Title: Polar metabolites in pressure-overloaded mouse heart treated with ERR agonist SLU-PP-915 versus vehicle

Mice with transverse aortic constriction, a model of pressure-overload hypertrophy and heart failure, were treated twice daily for six weeks with SLU-PP-915 at 25 mg/kg or with vehicle. SLU-PP-915 activates the estrogen-related receptors. These nuclear receptors switch on genes for mitochondrial biogenesis, oxidative phosphorylation and fatty acid oxidation. Whole hearts were profiled by untargeted LC-MS of small polar molecules.

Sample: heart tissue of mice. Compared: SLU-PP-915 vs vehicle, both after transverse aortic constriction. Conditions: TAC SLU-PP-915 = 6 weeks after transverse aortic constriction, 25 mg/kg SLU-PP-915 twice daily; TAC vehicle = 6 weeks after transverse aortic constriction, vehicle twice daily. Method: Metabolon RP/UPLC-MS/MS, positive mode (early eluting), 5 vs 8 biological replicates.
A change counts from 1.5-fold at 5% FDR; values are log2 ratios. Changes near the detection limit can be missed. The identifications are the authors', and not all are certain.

Of 171 compounds compared, 7 were higher and 13 lower in “TAC SLU-PP-915” than in “TAC vehicle”.

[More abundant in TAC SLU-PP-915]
Homostachydrine (tentative): +1.7
NMN: +1.6
Glutathione: +1.3
Thiamine: +1.2
Pyridoxamine: +1.1
Deoxycytidine: +0.7
Lysine: +0.7

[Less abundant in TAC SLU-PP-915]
CAR 4:0;OH: -3.6
Imidazolepropionic acid: -3.4
CAR 6:0;OH: -3.2
N,N-Dimethylalanine: -2.8
Cytosine: -2.5
Tiglylcarnitine: -2.2
Phe-Ala: -2.0
1-Methyl-5-imidazoleacetic acid: -1.4
5-Aminovaleric acid betaine: -1.4
Taurocyamine: -1.3
Trigonelline: -1.3
Glycerophosphocholine: -1.1
N-Acetylserine: -1.1

Among the largest decreases are hydroxylated short-chain acylcarnitines: CAR 4:0;OH, which is derived from the ketone body 3-hydroxybutyrate, falls about 12-fold and CAR 6:0;OH about 9-fold. NMN, glutathione and thiamine rise two- to threefold. Imidazolepropionic acid, which is made by gut bacteria from histidine, also drops sharply.